Title: Rattus norvegicus 26S proteasome regulatory subunit 8 (Psmc5)

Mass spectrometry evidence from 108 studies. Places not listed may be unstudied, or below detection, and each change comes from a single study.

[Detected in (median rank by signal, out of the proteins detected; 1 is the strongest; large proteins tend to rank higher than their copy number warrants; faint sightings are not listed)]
heart primordium [#290 of 7200 (1 study)]
primitive heart tube [#290 of 7100 (1 study)]
neurointermediate lobe of pituitary [#390 of 7400 (2 studies, 310 to 470)]
INS-1E cells [#370 of 6300 (2 studies, 260 to 480)]
C6 cells [#180 of 1300 (1 study)]
spermatids [#360 of 4200 (1 study)]
INS-1 832/13 cells [#320 of 3200 (1 study)]
right atrium [#440 of 5700 (1 study)]
spermatocytes [#390 of 4300 (1 study)]
NR8383 cells [#360 of 3700 (2 studies, 240 to 490)]
Sertoli cells [#400 of 4400 (1 study)]
oligodendrocyte precursor cells [#380 of 3400 (1 study)]
left atrium [#500 of 5600 (1 study)]
cardiomyocytes [#400 of 3500 (4 studies, 340 to 1100)]
NR8383 macrophages [#250 of 1300 (1 study)]
cultured neuronal cells [#560 of 6300 (1 study)]
cardiomyocyte-neuron co-culture [#360 of 2500 (1 study)]
prostate [#450 of 3900 (1 study)]
left ventricle [#530 of 5400 (1 study)]
thymus [#460 of 3800 (1 study)]
cerebellum molecular layer [#540 of 5100 (1 study)]
INS-1 cells [#540 of 5000 (1 study)]
cerebellar white matter [#550 of 4900 (1 study)]
cardiac fibroblasts [#420 of 2800 (1 study)]
cortical neurons [#480 of 3300 (2 studies, 400 to 560)]
RCS cells [#490 of 3400 (1 study)]
atrial cardiomyocytes [#620 of 4400 (1 study)]
astrocytes [#470 of 2200 (2 studies, 400 to 530)]
visual cortex [#440 of 1900 (1 study)]
heart ventricle [#480 of 2100 (1 study)]
bone marrow mesenchymal stromal cells [#910 of 7300 (1 study)]
testis [#590 of 3000 (4 studies, 490 to 810)]
blood [#400 of 1400 (1 study)]
frontal cortex [#850 of 5800 (2 studies, 790 to 910)]
R28 cells [#730 of 4200 (1 study)]
PC12 cells [#670 of 3600 (3 studies, 260 to 730)]
right ventricle [#660 of 3200 (2 studies, 630 to 690)]
ovary [#590 of 2400 (1 study)]
heart left ventricle [#690 of 3300 (4 studies, 460 to 900)]
medial amygdala [#810 of 4500 (1 study)]
spinal cord [#900 of 5500 (4 studies, 450 to 3100)]
lung [#880 of 5100 (3 studies, 810 to 890)]
spleen [#650 of 2600 (1 study)]
skeletal muscle [#650 of 2600 (2 studies, 600 to 700)]
liver [#790 of 3300 (12 studies, middle half 750 to 910)]
trigeminal ganglion [#990 of 4800 (1 study)]
spinal dorsal horn [#590 of 1700 (1 study)]
hippocampus [#950 of 4200 (10 studies, middle half 790 to 1100)]
kidney tubules [#1200 of 5900 (1 study)]
neocortex [#860 of 3300 (1 study)]
cerebrospinal fluid [#470 of 990 (1 study)]
heart [#840 of 3100 (12 studies, middle half 780 to 960)]
brain [#860 of 3000 (8 studies, middle half 680 to 1100)]
kidney [#1100 of 4000 (6 studies, 800 to 1400)]
lateral septum [#1100 of 3800 (1 study)]
cerebral cortex [#1100 of 3900 (1 study)]
nucleus accumbens [#1500 of 5900 (2 studies, 1100 to 1900)]
muscle [#780 of 1400 (1 study)]
glomerulus [#1600 of 6200 (1 study)]
primary hepatocytes [#1000 of 2200 (1 study)]
ependymal cells [#740 of 1100 (1 study)]
biotube graft [#880 of 1600 (1 study)]
colon [#980 of 1800 (1 study)]
medial prefrontal cortex [#1600 of 4500 (1 study)]
cochlea [#1400 of 2000 (1 study)]
submandibular gland [#2400 of 4700 (1 study)]

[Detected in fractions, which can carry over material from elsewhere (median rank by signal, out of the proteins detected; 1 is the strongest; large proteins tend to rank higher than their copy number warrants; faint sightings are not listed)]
INS-1E cells, cytoplasm [#260 of 6800 (1 study)]
BxPC-3 cells, extracellular vesicles (Homo sapiens with Rattus norvegicus) [#110 of 960 (1 study)]
brain, synaptic vesicles [#210 of 3200 (1 study)]
cultured neurons, membranes [#250 of 2300 (1 study)]
L6 myoblasts, membranes [#610 of 6200 (1 study)]
INS-1E cells, membranes [#770 of 9300 (1 study)]
liver, microsomes [#630 of 5400 (1 study)]
hippocampus, synaptoneurosomes [#590 of 3800 (1 study)]
PC12 cells, culture medium [#400 of 1600 (2 studies, 340 to 460)]
cardiomyocytes, membranes and myofilaments [#420 of 1500 (1 study)]
frontal cortex, synaptosomes [#1100 of 6700 (1 study)]
INS-1E cells, nucleus [#2200 of 9300 (1 study)]

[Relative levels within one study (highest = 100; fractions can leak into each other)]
fractions of INS-1E cells: cytoplasm 100, whole 40, membranes 23, nucleus 8

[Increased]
membrane-enriched fraction of rat L6 myoblast cell line differentiated into myotubes | 7-day myotubes vs undifferentiated myoblasts | 1.4-fold (n=3)

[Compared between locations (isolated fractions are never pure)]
Rattus norvegicus INS-1E cells | cytoplasm vs total lysate | 1.9-fold higher (n=3)
Rattus norvegicus INS-1E cells | membrane fraction vs total lysate | 2.1-fold lower (n=3)
Rattus norvegicus INS-1E cells | nucleus vs total lysate | 5.4-fold lower (n=3)
Rattus norvegicus | testis vs kidney | 1.6-fold higher (n=4)